Title: Stx5 (Syntaxin-5), Rattus norvegicus [Q08851]

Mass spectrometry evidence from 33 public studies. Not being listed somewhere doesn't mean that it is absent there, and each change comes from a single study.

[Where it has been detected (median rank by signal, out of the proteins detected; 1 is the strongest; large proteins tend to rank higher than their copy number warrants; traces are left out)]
INS-1E cells — no. 1300 of 6300 (2 studies, 930 to 1700)
R28 cells — no. 1500 of 4200 (1 study)
INS-1 832/13 cells — no. 1600 of 3200 (1 study)
bone marrow mesenchymal stromal cells — no. 2300 of 7300 (1 study)
submandibular gland — no. 1900 of 4700 (1 study)
heart primordium — no. 2500 of 7200 (1 study)
liver — no. 2100 of 4400 (2 studies, 1100 to 3100)
astrocytes — no. 1900 of 3700 (1 study)
cultured neuronal cells — no. 2600 of 6300 (1 study)
prostate — no. 2100 of 3900 (1 study)
primitive heart tube — no. 2800 of 7100 (1 study)
heart — no. 2800 of 6700 (1 study)
INS-1 cells — no. 2400 of 5000 (1 study)
cardiomyocytes — no. 2600 of 5500 (1 study)
nucleus accumbens — no. 2800 of 5900 (2 studies, 2600 to 2900)
PC12 cells — no. 2300 of 3600 (1 study)
NR8383 cells — no. 3100 of 6000 (1 study)
spinal cord — no. 3100 of 6200 (3 studies, 2600 to 3500)
neurointermediate lobe of pituitary — no. 3500 of 7400 (2 studies, 3500 to 3600)
lung — no. 3600 of 7600 (2 studies, 3500 to 3700)
left atrium — no. 3100 of 5600 (1 study)
right atrium — no. 3200 of 5700 (1 study)
atrial cardiomyocytes — no. 3000 of 4400 (1 study)
testis — no. 3500 of 5600 (1 study)
glomerulus — no. 3700 of 6200 (1 study)
hippocampus — no. 4500 of 8500 (2 studies, 4400 to 4500)
kidney tubules — no. 3800 of 5900 (1 study)
frontal cortex — no. 4700 of 6700 (1 study)

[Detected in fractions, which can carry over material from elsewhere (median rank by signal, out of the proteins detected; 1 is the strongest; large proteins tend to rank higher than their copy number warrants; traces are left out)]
L6 myoblasts, membranes — no. 470 of 6200 (1 study)
INS-1E cells, membranes — no. 770 of 9300 (1 study)
INS-1E cells, nucleus — no. 1900 of 9300 (1 study)

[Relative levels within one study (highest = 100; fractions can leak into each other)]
left atrium 100, right atrium 87, left ventricle 25, right ventricle 24
fractions of INS-1E cells: membranes 100, whole 41, nucleus 41, cytoplasm 23

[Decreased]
membrane-enriched fraction of rat L6 myoblast cell line differentiated into myotubes; 3 days of differentiation vs undifferentiated myoblasts: 1.5× (n=3)
membrane-enriched fraction of rat L6 myoblast cell line differentiated into myotubes; 7-day myotubes vs undifferentiated myoblasts: 1.7× (n=3)

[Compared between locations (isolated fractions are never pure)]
Rattus norvegicus INS-1E cells; cytoplasm vs total lysate: 2.4× lower (n=3)
Rattus norvegicus INS-1E cells; membrane fraction vs total lysate: 2× higher (n=3)
heart tissue of rats; left atrium vs left ventricle: 3.9× higher (n=3)
heart tissue of rats; right atrium vs right ventricle: 3.6× higher (n=3)